Polar metabolites in portal vein plasma of high-fat-fed male C57BL/6J mice

Portal vein blood was collected from male C57BL/6J mice fed a 60%-fat diet for 12 weeks, after a short fast, and its plasma analysed by HILIC LC-MS in negative mode. The portal vein carries blood from the intestine to the liver, so it holds gut- and microbiome-derived compounds before hepatic uptake or modification. C57BL/6J mice are prone to diet-induced obesity and insulin resistance.

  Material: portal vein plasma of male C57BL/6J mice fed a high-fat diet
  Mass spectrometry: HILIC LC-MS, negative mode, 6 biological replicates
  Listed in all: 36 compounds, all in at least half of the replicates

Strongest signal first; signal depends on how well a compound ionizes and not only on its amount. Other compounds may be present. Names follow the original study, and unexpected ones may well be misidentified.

  Lactic acid
  3-Methyl-2-oxovaleric acid or 4-Methyl-2-oxovaleric acid
  Hydroxybutyric acid or Hydroxyisobutyric acid
  Uracil
  2-Oxoisovaleric acid
  2-Hydroxyglutaric acid
  Erythronic acid or Threonic acid
  Taurodeoxycholic acid or Taurochenodeoxycholic acid
  2-Oxoglutaric acid
  Citric acid or Isocitric acid
  Sucrose or Lactose or Trehalose
  Hexose
  Quinolinic acid
  Adipic acid or Methylglutaric acid
  Homovanillic acid
  Pseudouridine
  Cytidine
  Aspartic acid
  Inositol
  Sorbitol
  Uridine
  Fumaric acid or Maleic acid
  Pantothenic acid
  Succinic acid
  N-Acetylglutamic acid
  2-Hydroxy-3-methylvaleric acid or Hydroxyisocaproic acid
  Adenine
  Adonitol or Arabitol
  Thymine
  4-Hydroxybenzaldehyde
  Glutamic acid
  Indolelactic acid
  2-Aminobutyric acid
  Sebacic acid
  Suberic acid
  Malonic acid

Lactate dominates the signal, with branched-chain keto acids, hydroxybutyrate and uracil next. A conjugated bile acid (taurodeoxycholate or taurochenodeoxycholate) is among the leading signals, consistent with enterohepatic recycling through the portal circulation. Intensities depend on ionization efficiency, so sugars rank lower than their true concentrations would suggest.